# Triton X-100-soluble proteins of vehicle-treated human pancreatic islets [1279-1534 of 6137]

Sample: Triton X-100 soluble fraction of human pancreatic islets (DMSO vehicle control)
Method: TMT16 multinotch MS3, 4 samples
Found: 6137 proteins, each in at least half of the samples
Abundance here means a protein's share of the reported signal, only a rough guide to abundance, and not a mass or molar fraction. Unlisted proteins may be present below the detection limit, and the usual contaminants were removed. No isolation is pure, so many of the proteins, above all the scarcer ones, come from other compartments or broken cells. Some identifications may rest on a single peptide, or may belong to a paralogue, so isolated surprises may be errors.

Rank	Gene	Description	Amount (ppm)
1279	SLC25A13	Electrogenic aspartate/glutamate antiporter SLC25A13, mitochondrial	140
1280	POR	NADPH--cytochrome P450 reductase	140
1281	PFDN4	Prefoldin subunit 4	140
1282	PPCS	Phosphopantothenate--cysteine ligase	140
1283	VPS25	Vacuolar protein-sorting-associated protein 25	140
1284	COPS5	COP9 signalosome complex subunit 5	140
1285	ABCE1	ATP-binding cassette sub-family E member 1	140
1286	ATP9A	Probable phospholipid-transporting ATPase IIA	140
1287	BCAT2	Branched-chain-amino-acid aminotransferase, mitochondrial	140
1288	SNX6	Sorting nexin-6	140
1289	DENR	Density-regulated protein	140
1290	EIF1	Eukaryotic translation initiation factor 1	140
1291	FKBP5	Peptidyl-prolyl cis-trans isomerase FKBP5	140
1292	TOR1AIP1	Torsin-1A-interacting protein 1	140
1293	FKBP8	Peptidyl-prolyl cis-trans isomerase FKBP8	140
1294	PSPC1	Paraspeckle component 1	140
1295	HMOX1	Heme oxygenase 1	140
1296	SRSF7	Serine/arginine-rich splicing factor 7	140
1297	RALA	Ras-related protein Ral-A	140
1298	PLPBP	Pyridoxal phosphate homeostasis protein	140
1299	NAGA	Alpha-N-acetylgalactosaminidase	140
1300	STAT1	Signal transducer and activator of transcription 1-alpha/beta	140
1301	UBE2V2	Ubiquitin-conjugating enzyme E2 variant 2	140
1302	DDRGK1	DDRGK domain-containing protein 1	140
1303	ZNF207	BUB3-interacting and GLEBS motif-containing protein ZNF207	140
1304	PCP4	Calmodulin regulator protein PCP4	140
1305	PCNA	Proliferating cell nuclear antigen	140
1306	NCLN	BOS complex subunit NCLN	140
1307	CMBL	Carboxymethylenebutenolidase homolog	140
1308	NDUFC2	NADH dehydrogenase [ubiquinone] 1 subunit C2	140
1309	NCALD	Neurocalcin-delta	140
1310	GCDH	Glutaryl-CoA dehydrogenase, mitochondrial	140
1311	EIF4G2	Eukaryotic translation initiation factor 4 gamma 2	140
1312	TXLNA	Alpha-taxilin	140
1313	PLIN3	Perilipin-3	140
1314	CDH1	Cadherin-1	140
1315	CCDC6	Coiled-coil domain-containing protein 6	140
1316	DCTN4	Dynactin subunit 4	140
1317	HTATIP2	Protein HTATIP2	130
1318	TSN	Translin	130
1319	PEA15	Astrocytic phosphoprotein PEA-15	130
1320	EIF3I	Eukaryotic translation initiation factor 3 subunit I	130
1321	NOMO2	BOS complex subunit NOMO2	130
1322	SELENBP1	Methanethiol oxidase	130
1323	RAE1	mRNA export factor RAE1	130
1324	MTHFD1	C-1-tetrahydrofolate synthase, cytoplasmic	130
1325	TGOLN2	Trans-Golgi network integral membrane protein 2	130
1326	BLVRA	Biliverdin reductase A	130
1327	CHCHD2	Coiled-coil-helix-coiled-coil-helix domain-containing protein 2	130
1328	PIN1	Peptidyl-prolyl cis-trans isomerase NIMA-interacting 1	130
1329	AUH	Methylglutaconyl-CoA hydratase, mitochondrial	130
1330	SNRPB2	U2 small nuclear ribonucleoprotein B''	130
1331	PPP1R12A	Protein phosphatase 1 regulatory subunit 12A	130
1332	EIF2S3	Eukaryotic translation initiation factor 2 subunit 3	130
1333	CASK	Peripheral plasma membrane protein CASK	130
1334	TOMM34	Mitochondrial import receptor subunit TOM34	130
1335	LGALS3	Galectin-3	130
1336	VPS26B	Vacuolar protein sorting-associated protein 26B	130
1337	LRBA	Lipopolysaccharide-responsive and beige-like anchor protein	130
1338	OXA1L	Mitochondrial inner membrane protein OXA1L	130
1339	STT3B	Dolichyl-diphosphooligosaccharide--protein glycosyltransferase subunit STT3B	130
1340	HMGB3	High mobility group protein B3	130
1341	GART	Trifunctional purine biosynthetic protein adenosine-3	130
1342	ITIH2	Inter-alpha-trypsin inhibitor heavy chain H2	130
1343	CTBS	Di-N-acetylchitobiase	130
1344	IMPDH2	Inosine-5'-monophosphate dehydrogenase 2	130
1345	BPNT2	Golgi-resident adenosine 3',5'-bisphosphate 3'-phosphatase	130
1346	SUGT1	Protein SGT1 homolog	130
1347	NDUFA10	NADH dehydrogenase [ubiquinone] 1 alpha subcomplex subunit 10, mitochondrial	130
1348	PNP	Purine nucleoside phosphorylase	130
1349	CD81	CD81 antigen	130
1350	EIF5	Eukaryotic translation initiation factor 5	130
1351	MYO1B	Unconventional myosin-Ib	130
1352	TF	Serotransferrin	130
1353	SRP72	Signal recognition particle subunit SRP72	130
1354	ISOC1	Isochorismatase domain-containing protein 1	130
1355	NPTN	Neuroplastin	130
1356	GCN1	Stalled ribosome sensor GCN1	130
1357	COL6A1	Collagen alpha-1(VI) chain	130
1358	TWF2	Twinfilin-2	130
1359	ATP5MF	ATP synthase F(0) complex subunit f, mitochondrial	130
1360	MMP14	Matrix metalloproteinase-14	130
1361	HIBADH	3-hydroxyisobutyrate dehydrogenase, mitochondrial	130
1362	GOT2	Aspartate aminotransferase, mitochondrial	130
1363	ARL6IP1	ADP-ribosylation factor-like protein 6-interacting protein 1	130
1364	IPO7	Importin-7	130
1365	PDZK1	Na(+)/H(+) exchange regulatory cofactor NHE-RF3	130
1366	SKIC8	Superkiller complex protein 8	130
1367	YIPF5	Protein YIPF5	130
1368	SARNP	SAP domain-containing ribonucleoprotein	130
1369	CLINT1	Clathrin interactor 1	130
1370	HMGN4	High mobility group nucleosome-binding domain-containing protein 4	130
1371	HGS	Hepatocyte growth factor-regulated tyrosine kinase substrate	130
1372	NUP155	Nuclear pore complex protein Nup155	130
1373	CHMP2A	Charged multivesicular body protein 2a	130
1374	KHDRBS1	KH domain-containing, RNA-binding, signal transduction-associated protein 1	130
1375	CMAS	N-acylneuraminate cytidylyltransferase	130
1376	CRYL1	Lambda-crystallin homolog	130
1377	PDCD6	Programmed cell death protein 6	130
1378	MBOAT7	Membrane-bound acylglycerophosphatidylinositol O-acyltransferase MBOAT7	130
1379	ACAD9	Complex I assembly factor ACAD9, mitochondrial	130
1380	ZRANB2	Zinc finger Ran-binding domain-containing protein 2	130
1381	ATP6AP1	V-type proton ATPase subunit S1	130
1382	DYNC1LI1	Cytoplasmic dynein 1 light intermediate chain 1	130
1383	EHD4	EH domain-containing protein 4	130
1384	KIF2A	Kinesin-like protein KIF2A	130
1385	MAPK3	Mitogen-activated protein kinase 3	130
1386	MAPT	Microtubule-associated protein tau	130
1387	PC	Pyruvate carboxylase, mitochondrial	130
1388	SNX1	Sorting nexin-1	130
1389	ADRM1	Proteasomal ubiquitin receptor ADRM1	120
1390	CD2AP	CD2-associated protein	120
1391	PTPN11	Tyrosine-protein phosphatase non-receptor type 11	120
1392	H1-2	Histone H1.2	120
1393	ETF1	Eukaryotic peptide chain release factor subunit 1	120
1394	UFC1	Ubiquitin-fold modifier-conjugating enzyme 1	120
1395	RAB39B	Ras-related protein Rab-39B	120
1396	GON7	EKC/KEOPS complex subunit GON7	120
1397	WASF2	Actin-binding protein WASF2	120
1398	CALU	Calumenin	120
1399	NCAM1	Neural cell adhesion molecule 1	120
1400	STAT5B	Signal transducer and activator of transcription 5B	120
1401	FUBP3	Far upstream element-binding protein 3	120
1402	ASS1	Argininosuccinate synthase	120
1403	NTPCR	Cancer-related nucleoside-triphosphatase	120
1404	SYT7	Synaptotagmin-7	120
1405	PARP4	Protein mono-ADP-ribosyltransferase PARP4	120
1406	ATAD1	Outer mitochondrial transmembrane helix translocase	120
1407	SRP68	Signal recognition particle subunit SRP68	120
1408	EEA1	Early endosome antigen 1	120
1409	GOLGB1	Golgin subfamily B member 1	120
1410	IAH1	Isoamyl acetate-hydrolyzing esterase 1 homolog	120
1411	SF3B2	Splicing factor 3B subunit 2	120
1412	GSTK1	Glutathione S-transferase kappa 1	120
1413	PRCP	Lysosomal Pro-X carboxypeptidase	120
1414	FAP	Prolyl endopeptidase FAP	120
1415	AP1S1	AP-1 complex subunit sigma-1A	120
1416	ASPH	Aspartyl/asparaginyl beta-hydroxylase	120
1417	ASB9	Ankyrin repeat and SOCS box protein 9	120
1418	CPD	Carboxypeptidase D	120
1419	PUF60	Poly(U)-binding-splicing factor PUF60	120
1420	CYRIB	CYFIP-related Rac1 interactor B	120
1421	STK4	Serine/threonine-protein kinase 4	120
1422	IGBP1	Immunoglobulin-binding protein 1	120
1423	NDUFA12	NADH dehydrogenase [ubiquinone] 1 alpha subcomplex subunit 12	120
1424	FUNDC2	FUN14 domain-containing protein 2	120
1425	GFM1	Elongation factor G, mitochondrial	120
1426	LANCL1	Glutathione S-transferase LANCL1	120
1427	IGFBP5	Insulin-like growth factor-binding protein 5	120
1428	ARFGAP3	ADP-ribosylation factor GTPase-activating protein 3	120
1429	PREP	Prolyl endopeptidase	120
1430	PPL	Periplakin	120
1431	ATP6V1F	V-type proton ATPase subunit F	120
1432	TSPAN3	Tetraspanin-3	120
1433	MATR3	Matrin-3	120
1434	DPM1	Dolichol-phosphate mannosyltransferase subunit 1	120
1435	NEBL	Nebulette	120
1436	ATAD3A	ATPase family AAA domain-containing protein 3A	120
1437	LRRFIP1	Leucine-rich repeat flightless-interacting protein 1	120
1438	MTPAP	Poly(A) RNA polymerase, mitochondrial	120
1439	DPY30	Protein dpy-30 homolog	120
1440	ARMT1	Damage-control phosphatase ARMT1	120
1441	HNRNPH2	Heterogeneous nuclear ribonucleoprotein H2	120
1442	DNPEP	Aspartyl aminopeptidase	120
1443	MMAB	Corrinoid adenosyltransferase MMAB	120
1444	PDHX	Pyruvate dehydrogenase protein X component, mitochondrial	120
1445	AFG1L	AFG1-like ATPase	120
1446	GMPPB	Mannose-1-phosphate guanylyltransferase catalytic subunit beta	120
1447	DDX19A	ATP-dependent RNA helicase DDX19A	120
1448	PTPRN2	Receptor-type tyrosine-protein phosphatase N2	120
1449	DNM2	Dynamin-2	120
1450	XPNPEP1	Xaa-Pro aminopeptidase 1	120
1451	LMNB2	Lamin-B2	120
1452	SMPD1	Sphingomyelin phosphodiesterase	120
1453	LCLAT1	Lysocardiolipin acyltransferase 1	120
1454	GPD1L	Glycerol-3-phosphate dehydrogenase 1-like protein	120
1455	UBE2K	Ubiquitin-conjugating enzyme E2 K	120
1456	CUL4B	Cullin-4B	120
1457	PRXL2A	Peroxiredoxin-like 2A	120
1458	SRRM1	Serine/arginine repetitive matrix protein 1	120
1459	CHORDC1	Cysteine and histidine-rich domain-containing protein 1	120
1460	TIAL1	Nucleolysin TIAR	120
1461	PITPNB	Phosphatidylinositol transfer protein beta isoform	120
1462	ARL8A	ADP-ribosylation factor-like protein 8A	120
1463	ACO1	Cytoplasmic aconitate hydratase	120
1464	UBAP2L	Ubiquitin-associated protein 2-like	120
1465	TES	Testin	120
1466	PIP4K2C	Phosphatidylinositol 5-phosphate 4-kinase type-2 gamma	120
1467	RANBP3	Ran-binding protein 3	120
1468	FXR1	RNA-binding protein FXR1	120
1469	RTCA	RNA 3'-terminal phosphate cyclase	120
1470	DRG1	Developmentally-regulated GTP-binding protein 1	120
1471	RAB8A	Ras-related protein Rab-8A	120
1472	CHMP5	Charged multivesicular body protein 5	120
1473	GCLM	Glutamate--cysteine ligase regulatory subunit	110
1474	ACP3	Prostatic acid phosphatase	110
1475	DRG2	Developmentally-regulated GTP-binding protein 2	110
1476	EIF3J	Eukaryotic translation initiation factor 3 subunit J	110
1477	SH3GL1	Endophilin-A2	110
1478	KLC2	Kinesin light chain 2	110
1479	RBM4	RNA-binding protein 4	110
1480	GMPS	GMP synthase [glutamine-hydrolyzing]	110
1481	ARFIP2	Arfaptin-2	110
1482	PSMA6	Proteasome subunit alpha type-6	110
1483	PURB	Transcriptional regulator protein Pur-beta	110
1484	TRIM25	E3 ubiquitin/ISG15 ligase TRIM25	110
1485	GNL1	Guanine nucleotide-binding protein-like 1	110
1486	ABHD10	Palmitoyl-protein thioesterase ABHD10, mitochondrial	110
1487	MCCC2	Methylcrotonoyl-CoA carboxylase beta chain, mitochondrial	110
1488	SF3B3	Splicing factor 3B subunit 3	110
1489	CPA2	Carboxypeptidase A2	110
1490	HID1	Protein HID1	110
1491	SART3	Spliceosome associated factor 3, U4/U6 recycling protein	110
1492	SYNE1	Nesprin-1	110
1493	FAM114A1	Protein NOXP20	110
1494	NUDT5	ADP-sugar pyrophosphatase	110
1495	PDCD10	Programmed cell death protein 10	110
1496	HSD17B11	Estradiol 17-beta-dehydrogenase 11	110
1497	TPMT	Thiopurine S-methyltransferase	110
1498	AFG3L2	Mitochondrial inner membrane m-AAA protease component AFG3L2	110
1499	BANF1	Barrier-to-autointegration factor	110
1500	MTA1	Metastasis-associated protein MTA1	110
1501	CLASP2	CLIP-associating protein 2	110
1502	PTGES2	Prostaglandin E synthase 2	110
1503	NDUFB6	NADH dehydrogenase [ubiquinone] 1 beta subcomplex subunit 6	110
1504	PRSS2	Trypsin-2	110
1505	AHSA1	Activator of 90 kDa heat shock protein ATPase homolog 1	110
1506	FBP1	Fructose-1,6-bisphosphatase 1	110
1507	SEPTIN3	Neuronal-specific septin-3	110
1508	ITFG1	T-cell immunomodulatory protein	110
1509	CADM1	Cell adhesion molecule 1	110
1510	DYNLRB1	Dynein light chain roadblock-type 1	110
1511	ANPEP	Aminopeptidase N	110
1512	GPS1	COP9 signalosome complex subunit 1	110
1513	ELAVL1	ELAV-like protein 1	110
1514	ARPP19	cAMP-regulated phosphoprotein 19	110
1515	SRRT	Serrate RNA effector molecule homolog	110
1516	GABARAPL2	Gamma-aminobutyric acid receptor-associated protein-like 2	110
1517	STK24	Serine/threonine-protein kinase 24	110
1518	CNPY3	Protein canopy homolog 3	110
1519	SF1	Splicing factor 1	110
1520	PLXNB2	Plexin-B2	110
1521	USP7	Ubiquitin carboxyl-terminal hydrolase 7	110
1522	DAP	Death-associated protein 1	110
1523	MYO1C	Unconventional myosin-Ic	110
1524	PMM2	Phosphomannomutase 2	110
1525	NUDT12	NAD-capped RNA hydrolase NUDT12	110
1526	CTSL	Procathepsin L	110
1527	ABCD3	ATP-binding cassette sub-family D member 3	110
1528	XRN1	5'-3' exoribonuclease 1	110
1529	RABL6	Rab-like protein 6	110
1530	TMOD1	Tropomodulin-1	110
1531	NDUFB11	NADH dehydrogenase [ubiquinone] 1 beta subcomplex subunit 11, mitochondrial	110
1532	GOLM1	Golgi membrane protein 1	110
1533	CAT	Catalase	110
1534	HMGN5	High mobility group nucleosome-binding domain-containing protein 5	110